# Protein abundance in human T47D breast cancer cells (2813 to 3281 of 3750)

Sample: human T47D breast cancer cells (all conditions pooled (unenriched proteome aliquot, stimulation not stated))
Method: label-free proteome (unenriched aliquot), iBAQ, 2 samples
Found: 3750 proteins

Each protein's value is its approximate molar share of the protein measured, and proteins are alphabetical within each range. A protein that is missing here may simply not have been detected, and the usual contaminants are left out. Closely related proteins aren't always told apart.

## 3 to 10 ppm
symbol	accession	protein_name
ABHD12	Q8N2K0	Lysophosphatidylserine lipase ABHD12
ABL2	P42684	Tyrosine-protein kinase ABL2
ABLIM1	O14639	Actin-binding LIM protein 1
ACAD10	Q6JQN1	Acyl-CoA dehydrogenase family member 10
ACAD8	Q9UKU7	Isobutyryl-CoA dehydrogenase, mitochondrial
ACIN1	Q9UKV3	Apoptotic chromatin condensation inducer in the nucleus
ADA	P00813	Adenosine deaminase
ADAM10	O14672	Disintegrin and metalloproteinase domain-containing protein 10
ADD3	Q9UEY8	Gamma-adducin
AFG2A	Q8NB90	ATPase family gene 2 protein homolog A
AGL	P35573	Glycogen debranching enzyme
AGO2/AGO3/AGO1	Q9UKV8	Protein argonaute-2
AKAP8	O43823	A-kinase anchor protein 8
AKR1C3	P42330	Aldo-keto reductase family 1 member C3
ALDH3B1	P43353	Aldehyde dehydrogenase family 3 member B1
ALG2	Q9H553	Alpha-1,3/1,6-mannosyltransferase ALG2
ANK3	Q12955	Ankyrin-3
ANKFY1	Q9P2R3	Rabankyrin-5
ANKHD1	Q8IWZ3	Ankyrin repeat and KH domain-containing protein 1
ANKLE2	Q86XL3	Ankyrin repeat and LEM domain-containing protein 2
ANKRD13A	Q8IZ07	Ankyrin repeat domain-containing protein 13A
ANO1	Q5XXA6	Anoctamin-1
AP1M1	Q9BXS5	AP-1 complex subunit mu-1
AP1S1	P61966	AP-1 complex subunit sigma-1A
AP3S1	Q92572	AP-3 complex subunit sigma-1
APPL2	Q8NEU8	DCC-interacting protein 13-beta
ARAF	P10398	Serine/threonine-protein kinase A-Raf
ARHGAP5	Q13017	Rho GTPase-activating protein 5
ARHGEF1	Q92888	Rho guanine nucleotide exchange factor 1
ARHGEF12	Q9NZN5	Rho guanine nucleotide exchange factor 12
ASAP1	Q9ULH1	Arf-GAP with SH3 domain, ANK repeat and PH domain-containing protein 1
ASPSCR1	Q9BZE9	Tether containing UBX domain for GLUT4
ASRGL1	Q7L266	Isoaspartyl peptidase/L-asparaginase
ATG12	O94817	Ubiquitin-like protein ATG12
ATG4B	Q9Y4P1	Cysteine protease ATG4B
ATL2	Q8NHH9	Atlastin-2
ATP13A1	Q9HD20	Endoplasmic reticulum transmembrane helix translocase
ATP13A3	Q9H7F0	Polyamine-transporting ATPase 13A3
ATP2B1	P20020	Plasma membrane calcium-transporting ATPase 1
ATP2B4	P23634	Plasma membrane calcium-transporting ATPase 4
ATPAF2	Q8N5M1	ATP synthase mitochondrial F1 complex assembly factor 2
AZGP1	P25311	Zinc-alpha-2-glycoprotein
BCAS1	O75363	Breast carcinoma-amplified sequence 1
BCAS3	Q9H6U6	BCAS3 microtubule associated cell migration factor
BPTF	Q12830	Nucleosome-remodeling factor subunit BPTF
BRAP	Q7Z569	BRCA1-associated protein
BRD4	O60885	Bromodomain-containing protein 4
BRIP1	Q9BX63	Fanconi anemia group J protein
BUD31	P41223	Protein BUD31 homolog
C2orf49	Q9BVC5	Ashwin
CAPN7	Q9Y6W3	Calpain-7
CARD14	Q9BXL6	Caspase recruitment domain-containing protein 14
CASP8	Q14790	Caspase-8
CAVIN1	Q6NZI2	Caveolae-associated protein 1
CBFB	Q13951	Core-binding factor subunit beta
CCDC85C	A6NKD9	Coiled-coil domain-containing protein 85C
CCDC9	Q9Y3X0	Coiled-coil domain-containing protein 9
CCM2	Q9BSQ5	Cerebral cavernous malformations 2 protein
CCS	O14618	Copper chaperone for superoxide dismutase
CDC16	Q13042	Cell division cycle protein 16 homolog
CDIPT	O14735	CDP-diacylglycerol--inositol 3-phosphatidyltransferase
CDK11A	Q9UQ88	Cyclin-dependent kinase 11A
CDK4	P11802	Cyclin-dependent kinase 4
CDK7	P50613	Cyclin-dependent kinase 7
CERS6	Q6ZMG9	Ceramide synthase 6
CERT1	Q9Y5P4	Ceramide transfer protein
CHAMP1	Q96JM3	Chromosome alignment-maintaining phosphoprotein 1
CHD1L	Q86WJ1	Chromodomain-helicase-DNA-binding protein 1-like
CHD7	Q9P2D1	Chromodomain-helicase-DNA-binding protein 7
CHDH	Q8NE62	Choline dehydrogenase, mitochondrial
CHEK1	O14757	Serine/threonine-protein kinase Chk1
CHLSN	Q9BRJ6	Protein cholesin
CHP1	Q99653	Calcineurin B homologous protein 1
CIAO1	O76071	Probable cytosolic iron-sulfur protein assembly protein CIAO1
CIAO2B	Q9Y3D0	Cytosolic iron-sulfur assembly component 2B
CIT	O14578	Citron Rho-interacting kinase
CLDN1	O95832	Claudin-1
CMTR1	Q8N1G2	Cap-specific mRNA (nucleoside-2'-O-)-methyltransferase 1
CNNM4	Q6P4Q7	Metal transporter CNNM4
COG1	Q8WTW3	Conserved oligomeric Golgi complex subunit 1
COG4	Q9H9E3	Conserved oligomeric Golgi complex subunit 4
COG5	Q9UP83	Conserved oligomeric Golgi complex subunit 5
COG6	Q9Y2V7	Conserved oligomeric Golgi complex subunit 6
COIL	P38432	Coilin
COPS6	Q7L5N1	COP9 signalosome complex subunit 6
CPSF1	Q10570	Cleavage and polyadenylation specificity factor subunit 1
CROCC	Q5TZA2	Rootletin
CRYBG1	Q9Y4K1	Beta/gamma crystallin domain-containing protein 1
CSTF2	P33240	Cleavage stimulation factor subunit 2
CSTF3	Q12996	Cleavage stimulation factor subunit 3
CTSL	P07711	Procathepsin L
CYP51A1	Q16850	Lanosterol 14-alpha demethylase
DBR1	Q9UK59	Lariat debranching enzyme
DCAF1	Q9Y4B6	DDB1- and CUL4-associated factor 1
DDAH2	O95865	Putative hydrolase DDAH2
DENND10/DENND10P1	Q8TCE6	DENN domain-containing protein 10
DEPTOR	Q8TB45	DEP domain-containing mTOR-interacting protein
DHCR7	Q9UBM7	7-dehydrocholesterol reductase
DHRS7B	Q6IAN0	Dehydrogenase/reductase SDR family member 7B
DHX36	Q9H2U1	ATP-dependent DNA/RNA helicase DHX36
DIP2A	Q14689	Disco-interacting protein 2 homolog A
DIP2B	Q9P265	Disco-interacting protein 2 homolog B
DLG3	Q92796	Disks large homolog 3
DLGAP4	Q9Y2H0	Disks large-associated protein 4
DLGAP5	Q15398	Disks large-associated protein 5
DNAAF5	Q86Y56	Dynein axonemal assembly factor 5
DNAJC1	Q96KC8	DnaJ homolog subfamily C member 1
DNAJC11	Q9NVH1	DnaJ homolog subfamily C member 11
DNAJC21	Q5F1R6	DnaJ homolog subfamily C member 21
DNMT1	P26358	DNA (cytosine-5)-methyltransferase 1
DOCK7	Q96N67	Dedicator of cytokinesis protein 7
DPP9	Q86TI2	Dipeptidyl peptidase 9
DTNA	Q9Y4J8	Dystrobrevin alpha
DUSP23	Q9BVJ7	Dual specificity protein phosphatase 23
DYRK4/DYRK2	Q9NR20	Dual specificity tyrosine-phosphorylation-regulated kinase 4
EBNA1BP2	Q99848	Probable rRNA-processing protein EBP2
EEF1AKMT2	Q5JPI9	EEF1A lysine methyltransferase 2
EGFR	P00533	Epidermal growth factor receptor
EHD2	Q9NZN4	EH domain-containing protein 2
EIF4B	P23588	Eukaryotic translation initiation factor 4B
ELF1	P32519	ETS-related transcription factor Elf-1
ELP3	Q9H9T3	Elongator complex protein 3
EMC10	Q5UCC4	ER membrane protein complex subunit 10
EMC7	Q9NPA0	Endoplasmic reticulum membrane protein complex subunit 7
EML2	O95834	Echinoderm microtubule-associated protein-like 2
EML4	Q9HC35	Echinoderm microtubule-associated protein-like 4
EPB41L2	O43491	Band 4.1-like protein 2
EPB41L5	Q9HCM4	Band 4.1-like protein 5
EPN2	O95208	Epsin-2
ERLEC1	Q96DZ1	Endoplasmic reticulum lectin 1
ETFDH	Q16134	Electron transfer flavoprotein-ubiquinone oxidoreductase, mitochondrial
ETHE1	O95571	Persulfide dioxygenase ETHE1, mitochondrial
EXOC6	Q8TAG9	Exocyst complex component 6
EXOSC10	Q01780	Exosome complex component 10
FADD	Q13158	FAS-associated death domain protein
FAM83H	Q6ZRV2	Protein FAM83H
FAM91A1	Q658Y4	Protein FAM91A1
FARP1	Q9Y4F1	FERM, ARHGEF and pleckstrin domain-containing protein 1
FARS2	O95363	Phenylalanine--tRNA ligase, mitochondrial
FBL	P22087	rRNA 2'-O-methyltransferase fibrillarin
FBXL18	Q96ME1	F-box/LRR-repeat protein 18
FBXO7	Q9Y3I1	F-box only protein 7
FGD6	Q6ZV73	FYVE, RhoGEF and PH domain-containing protein 6
FHL1	Q13642	Four and a half LIM domains protein 1
FHOD1	Q9Y613	FH1/FH2 domain-containing protein 1
FKBP8	Q14318	Peptidyl-prolyl cis-trans isomerase FKBP8
FKBP9/FKBP9P1	O95302	Peptidyl-prolyl cis-trans isomerase FKBP9
FMR1	Q06787	Fragile X messenger ribonucleoprotein 1
FNTB	P49356	Protein farnesyltransferase subunit beta
FOXK1	P85037	Forkhead box protein K1
FOXK2	Q01167	Forkhead box protein K2
GADD45GIP1	Q8TAE8	Large ribosomal subunit protein mL64
GAK	O14976	Cyclin-G-associated kinase
GALNT7	Q86SF2	N-acetylgalactosaminyltransferase 7
GAN	Q9H2C0	Gigaxonin
GBE1	Q04446	1,4-alpha-glucan-branching enzyme
GCC1	Q96CN9	GRIP and coiled-coil domain-containing protein 1
GFM2	Q969S9	Ribosome-releasing factor 2, mitochondrial
GGCX	P38435	Vitamin K-dependent gamma-carboxylase
GIGYF2	Q6Y7W6	GRB10-interacting GYF protein 2
GIT2	Q14161	ARF GTPase-activating protein GIT2
GLA	P06280	Alpha-galactosidase A
GLCCI1	Q86VQ1	Glucocorticoid-induced transcript 1 protein
GLG1	Q92896	Golgi apparatus protein 1
GNL1	P36915	Guanine nucleotide-binding protein-like 1
GNL3	Q9BVP2	Guanine nucleotide-binding protein-like 3
GOLGA5	Q8TBA6	Golgin subfamily A member 5
GOLM2	Q6P4E1	Protein GOLM2
GPALPP1	Q8IXQ4	GPALPP motifs-containing protein 1
GPD1	P21695	Glycerol-3-phosphate dehydrogenase [NAD(+)], cytoplasmic
GPT2	Q8TD30	Alanine aminotransferase 2
GREB1	Q4ZG55	Protein GREB1
GRK2	P25098	Beta-adrenergic receptor kinase 1
H7C2G1	H7C2G1	Carboxyl-terminal PDZ ligand of neuronal nitric oxide synthase protein
HEATR6	Q6AI08	HEAT repeat-containing protein 6
HECTD4	Q9Y4D8	Probable E3 ubiquitin-protein ligase HECTD4
HELLS	Q9NRZ9	Lymphoid-specific helicase
HIKESHI	Q53FT3	Protein Hikeshi
HLA-A	P04439	HLA class I histocompatibility antigen, A alpha chain
HLA-B	P01889	HLA class I histocompatibility antigen, B alpha chain
HMGXB4	Q9UGU5	HMG domain-containing protein 4
HNRNPLL	Q8WVV9	Heterogeneous nuclear ribonucleoprotein L-like
HOOK3	Q86VS8	Protein Hook homolog 3
HP1BP3	Q5SSJ5	Heterochromatin protein 1-binding protein 3
HS1BP3	Q53T59	HCLS1-binding protein 3
HSPE1-MOB4	S4R3N1	10 kDa heat shock protein, mitochondrial
IGBP1	P78318	Immunoglobulin-binding protein 1
IGF1R	P08069	Insulin-like growth factor 1 receptor
IGFBP5	P24593	Insulin-like growth factor-binding protein 5
IKBIP	Q70UQ0	Inhibitor of nuclear factor kappa-B kinase-interacting protein
IMPDH1	P20839	Inosine-5'-monophosphate dehydrogenase 1
INTS11	Q5TA45	Integrator complex subunit 11
INTS14	Q96SY0	Integrator complex subunit 14
INTS4	Q96HW7	Integrator complex subunit 4
IREB2	P48200	Iron-responsive element-binding protein 2
IRF2BP2	Q7Z5L9	Interferon regulatory factor 2-binding protein 2
IRF2BPL	Q9H1B7	Probable E3 ubiquitin-protein ligase IRF2BPL
ISG20	Q96AZ6	Interferon-stimulated gene 20 kDa protein
ISOC2	Q96AB3	Isochorismatase domain-containing protein 2
ITGB6	P18564	Integrin beta-6
ITPK1	Q13572	Inositol-tetrakisphosphate 1-kinase
ITPR3	Q14573	Inositol 1,4,5-trisphosphate-gated calcium channel ITPR3
JAK1	P23458	Tyrosine-protein kinase JAK1
KIF15	Q9NS87	Kinesin-like protein KIF15
KIF23	Q02241	Kinesin-like protein KIF23
KIF4A	O95239	Chromosome-associated kinesin KIF4A
LACTB	P83111	Serine beta-lactamase-like protein LACTB, mitochondrial
LAD1	O00515	Ladinin-1
LAMTOR1	Q6IAA8	Ragulator complex protein LAMTOR1
LAS1L	Q9Y4W2	Ribosomal biogenesis protein LAS1L
LEMD3	Q9Y2U8	Inner nuclear membrane protein Man1
LMAN2L	Q9H0V9	VIP36-like protein
LMOD1	P29536	Leiomodin-1
LRRC41	Q15345	Leucine-rich repeat-containing protein 41
LUC7L	Q9NQ29	Putative RNA-binding protein Luc7-like 1
MACO1	Q8N5G2	Macoilin
MAGEB2	O15479	Melanoma-associated antigen B2
MAGED1	Q9Y5V3	Melanoma-associated antigen D1
MAN2A1	Q16706	Alpha-mannosidase 2
MAN2B1	O00754	Lysosomal alpha-mannosidase
MAP9	Q49MG5	Microtubule-associated protein 9
MAPK8/MAPK10	P45983	Mitogen-activated protein kinase 8
MBD2	Q9UBB5	Methyl-CpG-binding domain protein 2
MBIP	Q9NS73	MAP3K12-binding inhibitory protein 1
MBOAT7	Q96N66	Membrane-bound acylglycerophosphatidylinositol O-acyltransferase MBOAT7
MEAK7	Q6P9B6	MTOR-associated protein MEAK7
MED13L	Q71F56	Mediator of RNA polymerase II transcription subunit 13-like
MED17	Q9NVC6	Mediator of RNA polymerase II transcription subunit 17
MED24	O75448	Mediator of RNA polymerase II transcription subunit 24
MEPCE	Q7L2J0	7SK snRNA methylphosphate capping enzyme
METAP1	P53582	Methionine aminopeptidase 1
METAP2	P50579	Methionine aminopeptidase 2
METTL13	Q8N6R0	eEF1A lysine and N-terminal methyltransferase
MFAP1	P55081	Microfibrillar-associated protein 1
MFN1	Q8IWA4	Mitofusin-1
MICU2	Q8IYU8	Calcium uptake protein 2, mitochondrial
MID1	O15344	E3 ubiquitin-protein ligase Midline-1
MKRN2	Q9H000	E3 ubiquitin-protein ligase makorin-2
MLLT1	Q03111	Protein ENL
MLPH	Q9BV36	Melanophilin
MMS19	Q96T76	MMS19 nucleotide excision repair protein homolog
MOCS2	O96007	Molybdopterin synthase catalytic subunit
MRGBP	Q9NV56	MRG/MORF4L-binding protein
MRPL37	Q9BZE1	Large ribosomal subunit protein mL37
MRPL38	Q96DV4	Large ribosomal subunit protein mL38
MRPL43	Q8N983	Large ribosomal subunit protein mL43
MRPS16	Q9Y3D3	Small ribosomal subunit protein bS16m
MRPS18B	Q9Y676	Small ribosomal subunit protein mS40
MRPS28	Q9Y2Q9	Small ribosomal subunit protein bS1m
MTCL2	O94964	Microtubule cross-linking factor 2
MTHFD1L	Q6UB35	Monofunctional C1-tetrahydrofolate synthase, mitochondrial
MTHFS	P49914	5-formyltetrahydrofolate cyclo-ligase
MTX2	O75431	Metaxin-2
MYLK	Q15746	Myosin light chain kinase, smooth muscle
NADK2	Q4G0N4	NAD kinase 2, mitochondrial
NAT1	P18440	Arylamine N-acetyltransferase 1
NBAS	A2RRP1	NBAS subunit of NRZ tethering complex
NBN	O60934	Nibrin
NCKIPSD	Q9NZQ3	NCK-interacting protein with SH3 domain
NCLN	Q969V3	BOS complex subunit NCLN
NDE1	Q9NXR1	Nuclear distribution protein nudE homolog 1
NECAB1	Q8N987	N-terminal EF-hand calcium-binding protein 1
NEDD1	Q8NHV4	Protein NEDD1
NEDD4L	Q96PU5	E3 ubiquitin-protein ligase NEDD4-like
NELFE	P18615	Negative elongation factor E
NEMF	O60524	Ribosome quality control complex subunit NEMF
NFASC	O94856	Neurofascin
NFIA	Q12857	Nuclear factor 1 A-type
NFKB1	P19838	Nuclear factor NF-kappa-B p105 subunit
NHLRC3	Q5JS37	NHL repeat-containing protein 3
NIBAN1	Q9BZQ8	Protein Niban 1
NMD3	Q96D46	60S ribosomal export protein NMD3
NMES1	Q9C002	Normal mucosa of esophagus-specific gene 1 protein
NMI	Q13287	N-myc-interactor
NOL3	O60936	Nucleolar protein 3
NOP58	Q9Y2X3	Nucleolar protein 58
NUP133	Q8WUM0	Nuclear pore complex protein Nup133
NUP210	Q8TEM1	Nuclear pore membrane glycoprotein 210
NUP50	Q9UKX7	Nuclear pore complex protein Nup50
NUP88	Q99567	Nuclear pore complex protein Nup88
OCRL	Q01968	Inositol polyphosphate 5-phosphatase OCRL
OGFOD1	Q8N543	Prolyl 3-hydroxylase OGFOD1
ORC5	O43913	Origin recognition complex subunit 5
OSBPL11	Q9BXB4	Oxysterol-binding protein-related protein 11
OSBPL9	Q96SU4	Oxysterol-binding protein-related protein 9
OXSM	Q9NWU1	3-oxoacyl-[acyl-carrier-protein] synthase, mitochondrial
PARP9	Q8IXQ6	Protein mono-ADP-ribosyltransferase PARP9
PARVA	Q9NVD7	Alpha-parvin
PATL1	Q86TB9	Protein PAT1 homolog 1
PAWR	Q96IZ0	PRKC apoptosis WT1 regulator protein
PBXIP1	Q96AQ6	Pre-B-cell leukemia transcription factor-interacting protein 1
PDCL	Q13371	Phosducin-like protein
PDCL3	Q9H2J4	Phosducin-like protein 3
PDK3	Q15120	[Pyruvate dehydrogenase (acetyl-transferring)] kinase isozyme 3, mitochondrial
PEX1	O43933	Peroxisomal ATPase PEX1
PFAS	O15067	Phosphoribosylformylglycinamidine synthase
PGAM5	Q96HS1	Serine/threonine-protein phosphatase PGAM5, mitochondrial
PIK3C3	Q8NEB9	Phosphatidylinositol 3-kinase catalytic subunit type 3
PIK3R1	P27986	Phosphatidylinositol 3-kinase regulatory subunit alpha
PITHD1	Q9GZP4	PITH domain-containing protein 1
PKN2	Q16513	Serine/threonine-protein kinase N2
PLD3	Q8IV08	5'-3' exonuclease PLD3
PLOD3	O60568	Multifunctional procollagen lysine hydroxylase and glycosyltransferase LH3
POLD2	P49005	DNA polymerase delta subunit 2
POLDIP3	Q9BY77	Polymerase delta-interacting protein 3
POLR2B	P30876	DNA-directed RNA polymerase II subunit RPB2
POLR3F	Q9H1D9	DNA-directed RNA polymerase III subunit RPC6
POP1	Q99575	Ribonucleases P/MRP protein subunit POP1
PPFIA1	Q13136	Liprin-alpha-1
PPIL2	Q13356	RING-type E3 ubiquitin-protein ligase PPIL2
PPM1A	P35813	Protein phosphatase 1A
PPP1CC	P36873	Serine/threonine-protein phosphatase PP1-gamma catalytic subunit
PPP1R13L	Q8WUF5	RelA-associated inhibitor
PPP1R21	Q6ZMI0	Protein phosphatase 1 regulatory subunit 21
PRC1	O43663	Protein regulator of cytokinesis 1
PREX1	Q8TCU6	Phosphatidylinositol 3,4,5-trisphosphate-dependent Rac exchanger 1 protein
PRMT3	O60678	Protein arginine N-methyltransferase 3
PRMT6	Q96LA8	Protein arginine N-methyltransferase 6
PRP4K	Q13523	Serine/threonine-protein kinase PRP4 homolog
PRPF18	Q99633	Pre-mRNA-splicing factor 18
PRPF3	O43395	U4/U6 small nuclear ribonucleoprotein Prp3
PRPF39	Q86UA1	Pre-mRNA-processing factor 39
PRPF40B	Q6NWY9	Pre-mRNA-processing factor 40 homolog B
PRRC2C	Q9Y520	Protein PRRC2C
PRSS8	Q16651	Prostasin
PTPN23	Q9H3S7	Tyrosine-protein phosphatase non-receptor type 23
PUS7L	Q9H0K6	Pseudouridylate synthase PUS7L
QNG1	Q5T6V5	Queuosine 5'-phosphate N-glycosylase/hydrolase
RAB11A	P62491	Ras-related protein Rab-11A
RAB12	Q6IQ22	Ras-related protein Rab-12
RAB43	Q86YS6	Ras-related protein Rab-43
RAB4A	P20338	Ras-related protein Rab-4A
RAB4B	P61018	Ras-related protein Rab-4B
RABEPK	Q7Z6M1	Rab9 effector protein with kelch motifs
RABL6	Q3YEC7	Rab-like protein 6
RAD9A	Q99638	Cell cycle checkpoint control protein RAD9A
RANBP2	P49792	E3 SUMO-protein ligase RanBP2
RAP1GDS1	P52306	Rap1 GTPase-GDP dissociation stimulator 1
RAPGEF2	Q9Y4G8	Rap guanine nucleotide exchange factor 2
RASA1	P20936	Ras GTPase-activating protein 1
RB1	P06400	Retinoblastoma-associated protein
RDH13	Q8NBN7	Retinol dehydrogenase 13
REEP4	Q9H6H4	Receptor expression-enhancing protein 4
REEP6	Q96HR9	Receptor expression-enhancing protein 6
REPS1	Q96D71	RalBP1-associated Eps domain-containing protein 1
REPS2	Q8NFH8	RalBP1-associated Eps domain-containing protein 2
RETSAT	Q6NUM9	All-trans-retinol 13,14-reductase
RGS10	O43665	Regulator of G-protein signaling 10
RIGI	O95786	Antiviral innate immune response receptor RIG-I
RNF214	Q8ND24	RING finger protein 214
RNF25	Q96BH1	E3 ubiquitin-protein ligase RNF25
ROCK1	Q13464	Rho-associated protein kinase 1
ROCK2	O75116	Rho-associated protein kinase 2
RPAP1	Q9BWH6	RNA polymerase II-associated protein 1
RPTOR	Q8N122	Regulatory-associated protein of mTOR
RRAGC/RRAGD	Q9HB90	Ras-related GTP-binding protein C
RSRC2	Q7L4I2	Arginine/serine-rich coiled-coil protein 2
RTCA	O00442	RNA 3'-terminal phosphate cyclase
RTN4IP1	Q8WWV3	NAD(P)H oxidoreductase RTN4IP1, mitochondrial
RUNDC1	Q96C34	RUN domain-containing protein 1
SAMM50	Q9Y512	Sorting and assembly machinery component 50 homolog
SAP30BP	Q9UHR5	SAP30-binding protein
SAR1B	Q9Y6B6	Small COPII coat GTPase SAR1B
SART1	O43290	U4/U6.U5 tri-snRNP-associated protein 1
SCAF4	O95104	SR-related and CTD-associated factor 4
SCFD2	Q8WU76	Sec1 family domain-containing protein 2
SEC16A	O15027	Protein transport protein Sec16A
SEC23IP	Q9Y6Y8	SEC23-interacting protein
SELENOS	Q9BQE4	Selenoprotein S
SERPINA3	P01011	Alpha-1-antichymotrypsin
SGMS1	Q86VZ5	Phosphatidylcholine:ceramide cholinephosphotransferase 1
SHCBP1	Q8NEM2	SHC SH2 domain-binding protein 1
SIAE	Q9HAT2	Sialate O-acetylesterase
SIRT5	Q9NXA8	NAD-dependent protein deacylase sirtuin-5, mitochondrial
SLAIN2	Q9P270	SLAIN motif-containing protein 2
SLC12A2	P55011	Solute carrier family 12 member 2
SLC12A7	Q9Y666	Solute carrier family 12 member 7
SLC25A40	Q8TBP6	Mitochondrial glutathione transporter SLC25A40
SLC25A46	Q96AG3	Mitochondrial outer membrane protein SLC25A46
SLC27A1	Q6PCB7	Long-chain fatty acid transport protein 1
SLC27A2	O14975	Long-chain fatty acid transport protein 2
SLC27A4	Q6P1M0	Long-chain fatty acid transport protein 4
SLC7A5	Q01650	Large neutral amino acids transporter small subunit 1
SLMAP	Q14BN4	Sarcolemmal membrane-associated protein
SMAD2	Q15796	Mothers against decapentaplegic homolog 2
SMARCC2	Q8TAQ2	SWI/SNF complex subunit SMARCC2
SMARCD2	Q92925	SWI/SNF-related matrix-associated actin-dependent regulator of chromatin subfamily D member 2
SMCHD1	A6NHR9	Structural maintenance of chromosomes flexible hinge domain-containing protein 1
SMU1	Q2TAY7	WD40 repeat-containing protein SMU1
SNF8	Q96H20	Vacuolar-sorting protein SNF8
SNRNP40	Q96DI7	U5 small nuclear ribonucleoprotein 40 kDa protein
SNTB2	Q13425	Beta-2-syntrophin
SNX24	Q9Y343	Sorting nexin-24
SNX30	Q5VWJ9	Sorting nexin-30
SON	P18583	Protein SON
SPART	Q8N0X7	Spartin
SPC25	Q9HBM1	Kinetochore protein Spc25
SPTBN2	O15020	Spectrin beta chain, non-erythrocytic 2
SRGAP2/SRGAP2B	O75044	SLIT-ROBO Rho GTPase-activating protein 2
SRI	P30626	Sorcin
SRPK1	Q96SB4	SRSF protein kinase 1
STAT2	P52630	Signal transducer and activator of transcription 2
STK39	Q9UEW8	STE20/SPS1-related proline-alanine-rich protein kinase
STRN4	Q9NRL3	Striatin-4
SUDS3	Q9H7L9	Sin3 histone deacetylase corepressor complex component SDS3
SULT1A4/SULT1A3	P0DMN0	Sulfotransferase 1A4
SUN2	Q9UH99	SUN domain-containing protein 2
SUOX	P51687	Sulfite oxidase, mitochondrial
SYMPK	Q92797	Symplekin
SYNE2	Q8WXH0	Nesprin-2
TACC1	O75410	Transforming acidic coiled-coil-containing protein 1
TAF9B/TAF9	Q9HBM6	Transcription initiation factor TFIID subunit 9B
TAGLN	Q01995	Transgelin
TARS2	Q9BW92	Threonine--tRNA ligase, mitochondrial
TASOR2	Q5VWN6	Protein TASOR 2
TBC1D9B	Q66K14	TBC1 domain family member 9B
TCAF1	Q9Y4C2	TRPM8 channel-associated factor 1
TCEAL3/TCEAL6/TCEAL5	Q969E4	Transcription elongation factor A protein-like 3
TCEAL4/TCEAL2	Q96EI5	Transcription elongation factor A protein-like 4
TMA16	Q96EY4	Translation machinery-associated protein 16
TMED8	Q6PL24	Protein TMED8
TMEM87A	Q8NBN3	Transmembrane protein 87A
TMEM87B	Q96K49	Transmembrane protein 87B
TNPO3	Q9Y5L0	Transportin-3
TOM1	O60784	Target of Myb1 membrane trafficking protein
TOX4	O94842	TOX high mobility group box family member 4
TRA2A	Q13595	Transformer-2 protein homolog alpha
TRAPPC12	Q8WVT3	Trafficking protein particle complex subunit 12
TRIM33	Q9UPN9	E3 ubiquitin-protein ligase TRIM33
TRIP10	Q15642	Cdc42-interacting protein 4
TTC28	Q96AY4	Tetratricopeptide repeat protein 28
TTI2	Q6NXR4	TELO2-interacting protein 2
TYMP	P19971	Thymidine phosphorylase
U2SURP	O15042	U2 snRNP-associated SURP motif-containing protein
UBA3	Q8TBC4	NEDD8-activating enzyme E1 catalytic subunit
UBA7	P41226	Ubiquitin-like modifier-activating enzyme 7
UBAP2	Q5T6F2	Ubiquitin-associated protein 2
UBE2S	Q16763	Ubiquitin-conjugating enzyme E2 S
UBE2T	Q9NPD8	Ubiquitin-conjugating enzyme E2 T
UBE4A	Q14139	Ubiquitin conjugation factor E4 A
UBE4B	O95155	Ubiquitin conjugation factor E4 B
UBXN6	Q9BZV1	UBX domain-containing protein 6
UPF2	Q9HAU5	Regulator of nonsense transcripts 2
USP28	Q96RU2	Ubiquitin carboxyl-terminal hydrolase 28
USP8	P40818	Ubiquitin carboxyl-terminal hydrolase 8
VAC14	Q08AM6	Protein VAC14 homolog
VCPIP1	Q96JH7	Deubiquitinating protein VCPIP1
VGLL4	Q14135	Transcription cofactor vestigial-like protein 4
VKORC1L1	Q8N0U8	Vitamin K epoxide reductase complex subunit 1-like protein 1
VPS13C	Q709C8	Intermembrane lipid transfer protein VPS13C
VPS41	P49754	Vacuolar protein sorting-associated protein 41 homolog
VPS51	Q9UID3	Vacuolar protein sorting-associated protein 51 homolog
VPS53	Q5VIR6	Vacuolar protein sorting-associated protein 53 homolog
VTI1B	Q9UEU0	Vesicle transport through interaction with t-SNAREs homolog 1B
VWA5A	O00534	von Willebrand factor A domain-containing protein 5A
WASHC2A	Q641Q2	WASH complex subunit 2A
WDR11	Q9BZH6	WD repeat-containing protein 11
WDR18	Q9BV38	WD repeat-containing protein 18
WDR33	Q9C0J8	pre-mRNA 3' end processing protein WDR33
WDR44	Q5JSH3	WD repeat-containing protein 44
WWC3	Q9ULE0	Protein WWC3
XAB2	Q9HCS7	Pre-mRNA-splicing factor SYF1
XPO5	Q9HAV4	Exportin-5
XRN1	Q8IZH2	5'-3' exoribonuclease 1
ZC3H14	Q6PJT7	Zinc finger CCCH domain-containing protein 14
ZC3HC1	Q86WB0	Zinc finger C3HC-type protein 1
ZDHHC13	Q8IUH4	Palmitoyltransferase ZDHHC13
ZFYVE1	Q9HBF4	Zinc finger FYVE domain-containing protein 1
ZNF622	Q969S3	Cytoplasmic 60S subunit biogenesis factor ZNF622